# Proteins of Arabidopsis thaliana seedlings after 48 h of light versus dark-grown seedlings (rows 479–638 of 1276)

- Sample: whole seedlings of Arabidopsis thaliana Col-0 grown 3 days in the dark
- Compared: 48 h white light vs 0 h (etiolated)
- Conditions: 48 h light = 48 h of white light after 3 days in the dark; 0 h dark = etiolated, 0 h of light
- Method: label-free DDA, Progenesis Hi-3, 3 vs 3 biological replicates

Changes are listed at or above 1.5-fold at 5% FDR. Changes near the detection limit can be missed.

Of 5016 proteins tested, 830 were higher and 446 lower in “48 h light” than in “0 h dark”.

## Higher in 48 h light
PNSB2 (Photosynthetic NDH subunit of subcomplex B 2, chloroplastic): 5.7x, 3/3 agree, q=0.001; PDE338 (Protein PIGMENT DEFECTIVE 338, chloroplastic): 5.7x, 3/3 agree, q=0.02; RAF1.1 (Rubisco accumulation factor 1.1, chloroplastic): 5.7x, 3/3 agree, q=0.001; At1g33811 (GDSL esterase/lipase At1g33811): 5.7x, 3/3 agree, q=0.01; At3g17330 (YTH domain-containing family protein): 5.7x, 3/3 agree, q=0.05; At1g75460 (ATP-dependent protease La (LON) domain protein): 5.7x, 3/3 agree, q=0.0002; RPL27 (Large ribosomal subunit protein bL27c): 5.7x, 3/3 agree, q=0.007; KAI2 (Probable esterase KAI2): 5.7x, 3/3 agree, q=0.02; DPE1 (4-alpha-glucanotransferase DPE1, chloroplastic/amyloplastic): 5.6x, 3/3 agree, q=0.005; ENODL2 (Early nodulin-like protein 2): 5.6x, 3/3 agree, q=0.0001; CTPA2 (Carboxyl-terminal-processing peptidase 2, chloroplastic): 5.5x, 3/3 agree, q=0.006; At4g02530 (Thylakoid lumenal 16.5 kDa protein, chloroplastic): 5.5x, 3/3 agree, q=0.0005; RPI3 (Probable ribose-5-phosphate isomerase 3, chloroplastic): 5.5x, 3/3 agree, q=9e-05; At4g17560 (Large ribosomal subunit protein bL19cz): 5.5x, 3/3 agree, q=0.003.
WCRKC1 (Thioredoxin-like 3-1, chloroplastic): 5.5x, 3/3 agree, q=0.002; LSF1 (Phosphoglucan phosphatase LSF1, chloroplastic): 5.4x, 3/3 agree, q=0.01; CHI3 (Probable chalcone--flavanone isomerase 3): 5.4x, 3/3 agree, q=0.003; EMB2369 (Leucine--tRNA ligase, chloroplastic/mitochondrial): 5.4x, 3/3 agree, q=0.0005; CYP38 (Peptidyl-prolyl cis-trans isomerase CYP38, chloroplastic): 5.4x, 3/3 agree, q=0.0004; GRIP (Protein GRIP): 5.3x, 3/3 agree, q=0.0003; ADNT1/COAC1/COAC2 (Mitochondrial adenine nucleotide transporter ADNT1): 5.3x, 3/3 agree, q=0.006; PELPK1 (Protein PELPK1): 5.3x, 3/3 agree, q=0.003; HEME1 (Uroporphyrinogen decarboxylase 1, chloroplastic): 5.3x, 3/3 agree, q=0.0001; GRXS14 (Monothiol glutaredoxin-S14, chloroplastic): 5.2x, 3/3 agree, q=0.05; MET1 (Protein MET1, chloroplastic): 5.2x, 3/3 agree, q=0.001; At1g56680 (chitinase): 5.2x, 3/3 agree, q=0.03; TL29 (Thylakoid lumenal 29 kDa protein, chloroplastic): 5.2x, 3/3 agree, q=0.002; At5g52970 (Thylakoid lumenal 15.0 kDa protein 2, chloroplastic): 5.2x, 3/3 agree, q=0.0007.
LFNR1 (Ferredoxin--NADP reductase, leaf isozyme 1, chloroplastic): 5.2x, 3/3 agree, q=0.0002; HOZ (Non-canonical heme oxygenase HOZ, chloroplastic): 5.2x, 3/3 agree, q=0.01; At2g34460 (Uncharacterized protein At2g34460, chloroplastic): 5.1x, 3/3 agree, q=0.001; UGT78D1 (Flavonol-3-O-rhamnosyltransferase): 5.1x, 3/3 agree, q=0.009; PPD6 (PsbP domain-containing protein 6, chloroplastic): 5.1x, 3/3 agree, q=0.001; At4g36530 (AT4G36530 protein): 5.1x, 3/3 agree, q=0.04; At1g52510 ((thale cress) hypothetical protein): 5.1x, 3/3 agree, q=0.0002; OVA4 (Tryptophan--tRNA ligase, chloroplastic/mitochondrial): 5.1x, 3/3 agree, q=0.005; HHL1 (Protein HHL1, chloroplastic): 5.1x, 3/3 agree, q=0.006; rpoC1 (DNA-directed RNA polymerase subunit beta'): 5.1x, 3/3 agree, q=0.003; PNSL3 (Photosynthetic NDH subunit of lumenal location 3, chloroplastic): 5x, 3/3 agree, q=0.0007; OVA5 (Lysine--tRNA ligase, chloroplastic/mitochondrial): 5x, 3/3 agree, q=0.02; AOR (NADPH-dependent alkenal/one oxidoreductase, chloroplastic): 5x, 3/3 agree, q=0.0008; THI1 (Thiamine thiazole synthase, chloroplastic): 4.9x, 3/3 agree, q=0.0005.
PPD3 (PsbP domain-containing protein 3, chloroplastic): 4.9x, 3/3 agree, q=0.0005; At5g58330 (Malate dehydrogenase [NADP], chloroplastic): 4.9x, 3/3 agree, q=0.0003; rpl14 (Large ribosomal subunit protein uL14c): 4.9x, 3/3 agree, q=0.0003; petA (Cytochrome f): 4.9x, 3/3 agree, q=0.0006; CP31A (31 kDa ribonucleoprotein, chloroplastic): 4.9x, 3/3 agree, q=0.0003; CHLP (Geranylgeranyl diphosphate reductase, chloroplastic): 4.9x, 3/3 agree, q=9e-05; REC3 (Protein REDUCED CHLOROPLAST COVERAGE 3): 4.9x, 3/3 agree, q=0.02; At1g50450 (Saccharopine dehydrogenase NADP binding domain-containing protein): 4.8x, 3/3 agree, q=0.001; IGMT4 (Indole glucosinolate O-methyltransferase 4): 4.8x, 3/3 agree, q=0.001; FKBP16-4 (Peptidyl-prolyl cis-trans isomerase FKBP16-4, chloroplastic): 4.8x, 3/3 agree, q=0.001; SCPL8 (Serine carboxypeptidase-like 8): 4.8x, 3/3 agree, q=0.0007; At3g15360 (Thioredoxin M4, chloroplastic): 4.8x, 3/3 agree, q=0.001; RPL17 (Large ribosomal subunit protein bL17c): 4.8x, 3/3 agree, q=0.0006; At4g27700 (Rhodanese-like domain-containing protein 14, chloroplastic): 4.8x, 3/3 agree, q=0.004.
PGRL1A (PGR5-like protein 1A, chloroplastic): 4.8x, 3/3 agree, q=0.002; PSAK (Photosystem I reaction center subunit psaK, chloroplastic): 4.7x, 3/3 agree, q=0.05; FKBP18 (Peptidyl-prolyl cis-trans isomerase FKBP18, chloroplastic): 4.7x, 3/3 agree, q=0.03; FKBP19 (Peptidyl-prolyl cis-trans isomerase FKBP19, chloroplastic): 4.7x, 3/3 agree, q=0.001; GLO5 (Glycolate oxidase 3): 4.7x, 3/3 agree, q=0.02; AT5G37360.1: 4.7x, 3/3 agree, q=0.03; CAS (Calcium sensing receptor, chloroplastic): 4.7x, 3/3 agree, q=0.0006; RPL5 (Large ribosomal subunit protein uL5c): 4.7x, 3/3 agree, q=0.0002; APP2 (Aminopeptidase P2): 4.7x, 3/3 agree, q=0.02; CYP97C1 (Carotene epsilon-monooxygenase, chloroplastic): 4.7x, 3/3 agree, q=0.004; SCPL48/SCPL47 (Serine carboxypeptidase-like 48): 4.7x, 3/3 agree, q=0.02; FTRA2 (Ferredoxin-thioredoxin reductase subunit A2, chloroplastic): 4.6x, 3/3 agree, q=0.0007; PMDH2 (Malate dehydrogenase 2, peroxisomal): 4.6x, 3/3 agree, q=0.0002; At5g02940 (Putative ion channel POLLUX-like 1): 4.6x, 3/3 agree, q=0.04.
NADK2 (NAD kinase 2, chloroplastic): 4.6x, 3/3 agree, q=0.02; rps5 (Small ribosomal subunit protein uS5c): 4.6x, 3/3 agree, q=0.0001; AT5G03880.1: 4.6x, 3/3 agree, q=0.0005; PSB27-1 (Photosystem II repair protein PSB27-H1, chloroplastic): 4.6x, 3/3 agree, q=0.001; At2g27680 (At2g27680/F15K20.22): 4.6x, 3/3 agree, q=0.0008; RPS16-1 (Small ribosomal subunit protein bS16cy): 4.6x, 3/3 agree, q=0.0007; At5g66470 (GTPase ERA-like, chloroplastic): 4.6x, 3/3 agree, q=0.02; FER4 (Ferritin-4, chloroplastic): 4.5x, 3/3 agree, q=0.002; TKL-1 (Transketolase-1, chloroplastic): 4.5x, 3/3 agree, q=0.003; HCF164 (Thioredoxin-like protein HCF164, chloroplastic): 4.5x, 3/3 agree, q=0.03.

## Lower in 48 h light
NUDT16 (Nudix hydrolase 16, mitochondrial): 2.2x, 3/3 agree, q=0.04; At4g18030 (Probable methyltransferase PMT14): 2.2x, 3/3 agree, q=0.02; At1g16210 (Coiled-coil domain-containing protein): 2.2x, 3/3 agree, q=0.01; At2g40730 (CTEXP): 2.2x, 3/3 agree, q=0.04; PIP2-4/PIP2-8 (Probable aquaporin PIP2-4): 2.2x, 3/3 agree, q=0.009; RABA2C (Ras-related protein RABA2c): 2.2x, 3/3 agree, q=0.01; At4g13180 (Uncharacterized protein): 2.2x, 3/3 agree, q=0.02; STR18 (Thiosulfate sulfurtransferase 18): 2.2x, 3/3 agree, q=0.04; OEP61 (Outer envelope protein 61): 2.2x, 3/3 agree, q=0.02; XTH19 (Xyloglucan endotransglucosylase/hydrolase protein 19): 2.2x, 3/3 agree, q=0.03; XTH18 (Probable xyloglucan endotransglucosylase/hydrolase protein 18): 2.2x, 3/3 agree, q=0.02; EML (Embryogenesis-like protein): 2.2x, 3/3 agree, q=0.04; ACX2 (Acyl-coenzyme A oxidase 2, peroxisomal): 2.2x, 3/3 agree, q=0.02; CAND1 (Cullin-associated NEDD8-dissociated protein 1): 2.2x, 3/3 agree, q=0.05; At5g01300 (PEBP (Phosphatidylethanolamine-binding protein) family protein): 2.2x, 3/3 agree, q=0.02; At3g16850 (Pectin lyase-like superfamily protein): 2.2x, 3/3 agree, q=0.01; SCP2 (Sterol carrier protein 2): 2.2x, 3/3 agree, q=0.04.
MSSP1 (Monosaccharide-sensing protein 1): 2.1x, 3/3 agree, q=0.01; RABA5C/RABA5B (Ras-related protein RABA5c): 2.1x, 3/3 agree, q=0.04; VTI12 (Vesicle transport v-SNARE 12): 2.1x, 3/3 agree, q=0.03; RD19A (Cysteine protease RD19A): 2.1x, 3/3 agree, q=0.004; TBL37 (Protein trichome birefringence-like 37): 2.1x, 3/3 agree, q=0.02; SYP122 (Syntaxin-122): 2.1x, 3/3 agree, q=0.02; PIP1-3 (Aquaporin PIP1-3): 2.1x, 3/3 agree, q=0.02; GCP1 (Germination-specific cysteine protease 1): 2.1x, 3/3 agree, q=0.01; At5g45490 (Probable disease resistance protein At5g45490): 2.1x, 3/3 agree, q=0.02; AT5G46950.1: 2.1x, 3/3 agree, q=0.03; SPR1 (Protein SPIRAL1): 2.1x, 3/3 agree, q=0.03; MT-CYB (Cytochrome b): 2.1x, 3/3 agree, q=0.004; CYP19-4 (Peptidyl-prolyl cis-trans isomerase CYP19-4): 2.1x, 3/3 agree, q=0.01; CESA3 (Cellulose synthase A catalytic subunit 3 [UDP-forming]): 2.1x, 3/3 agree, q=0.02; RTNLB2 (Reticulon-like protein B2): 2.1x, 3/3 agree, q=0.01; At5g20200 (Nucleoporin-like protein): 2.1x, 3/3 agree, q=0.04; ENT1 (Equilibrative nucleotide transporter 1): 2.1x, 3/3 agree, q=0.01.
OEP162 (Outer envelope pore protein 16-2, chloroplastic): 2.1x, 3/3 agree, q=0.02; CPN10 (10 kDa chaperonin, mitochondrial): 2.1x, 3/3 agree, q=0.04; At5g26320 (MATH domain-containing protein): 2.1x, 3/3 agree, q=0.006; SAC7 (Phosphoinositide phosphatase SAC7): 2x, 3/3 agree, q=0.05; TUBB9 (Tubulin beta-9 chain): 2x, 3/3 agree, q=0.01; CSD1 (Superoxide dismutase [Cu-Zn] 1): 2x, 3/3 agree, q=0.01; NFD3 (Small ribosomal subunit protein uS11m): 2x, 3/3 agree, q=0.04; PUX11 (Plant UBX domain-containing protein 11): 2x, 3/3 agree, q=0.04; PDF1 (Protodermal factor 1): 2x, 3/3 agree, q=0.02; SUN1 (SUN domain-containing protein 1): 2x, 3/3 agree, q=0.01; RBP47B (Polyadenylate-binding protein RBP47B): 2x, 3/3 agree, q=0.04; TUBB6 (Tubulin beta-6 chain): 2x, 3/3 agree, q=0.006; At1g67350 (At1g67350): 2x, 3/3 agree, q=0.02; At1g04040 (At1g04040/F21M11_2): 2x, 3/3 agree, q=0.02; OBAP2A (Oil body-associated protein 2A): 2x, 3/3 agree, q=0.009; TMN11 (Transmembrane 9 superfamily member 11): 2x, 3/3 agree, q=0.02; FOLB3 (Probable dihydroneopterin aldolase 3): 2x, 3/3 agree, q=0.02.
ACBP6 (Acyl-CoA-binding domain-containing protein 6): 2x, 3/3 agree, q=0.02; ECH2 (Enoyl-CoA hydratase 2, peroxisomal): 2x, 3/3 agree, q=0.006; PYR1 (Abscisic acid receptor PYR1): 2x, 3/3 agree, q=0.01; GULLO5/GULLO6 (L-gulonolactone oxidase 5): 2x, 3/3 agree, q=0.03; FER (Receptor-like protein kinase FERONIA): 2x, 3/3 agree, q=0.02; At1g05350 (Ubiquitin-like modifier-activating enzyme 5): 2x, 3/3 agree, q=0.01; At1g23440 ((thale cress) hypothetical protein): 2x, 3/3 agree, q=0.03; ECA4 (Calcium-transporting ATPase 4, endoplasmic reticulum-type): 2x, 3/3 agree, q=0.01; SDRA (Short-chain dehydrogenase/reductase SDRA): 2x, 3/3 agree, q=0.05; UGT85A2 (UDP-glycosyltransferase 85A2): 2x, 3/3 agree, q=0.03; FDH1 (Formate dehydrogenase, chloroplastic/mitochondrial): 2x, 3/3 agree, q=0.03; PME18 (Pectinesterase/pectinesterase inhibitor 18): 2x, 3/3 agree, q=0.03; At3g60450 (Phosphoglycerate mutase family protein): 2x, 3/3 agree, q=0.01; AUG7 (AUGMIN subunit 7): 2x, 3/3 agree, q=0.02; ECHIA (Probable enoyl-CoA hydratase 1, peroxisomal): 1.9x, 3/3 agree, q=0.02; GLB1 (Nitrogen regulatory protein P-II homolog): 1.9x, 3/3 agree, q=0.03; RBL15 (Rhomboid-like protein 15): 1.9x, 3/3 agree, q=0.02.
DELTA-OAT (Ornithine aminotransferase, mitochondrial): 1.9x, 3/3 agree, q=0.02; At1g60070 (AP-1 complex subunit gamma-2): 1.9x, 3/3 agree, q=0.04; At3g18230 (Uncharacterized protein At3g18230): 1.9x, 3/3 agree, q=0.05; RGP1 (UDP-arabinopyranose mutase 1): 1.9x, 3/3 agree, q=0.01; GLCNAC1PUT1 (UDP-N-acetylglucosamine diphosphorylase 1): 1.9x, 3/3 agree, q=0.02; PAE12 (Pectin acetylesterase 12): 1.9x, 3/3 agree, q=0.04; YMF19 (ATP synthase protein YMF19): 1.9x, 3/3 agree, q=0.03; At5g61510 (Probable quinone oxidoreductase): 1.9x, 3/3 agree, q=0.03; At3g07680 (Transmembrane emp24 domain-containing protein p24beta2): 1.9x, 3/3 agree, q=0.02; RHM2 (Trifunctional UDP-glucose 4,6-dehydratase/UDP-4-keto-6-deoxy-D-glucose 3,5-epimerase/UDP-4-keto-L-rhamnose-reductase RHM2): 1.9x, 3/3 agree, q=0.01; BIG3 (Brefeldin A-inhibited guanine nucleotide-exchange protein 3): 1.9x, 3/3 agree, q=0.03; 4CLL7 (4-coumarate--CoA ligase-like 7): 1.9x, 3/3 agree, q=0.03.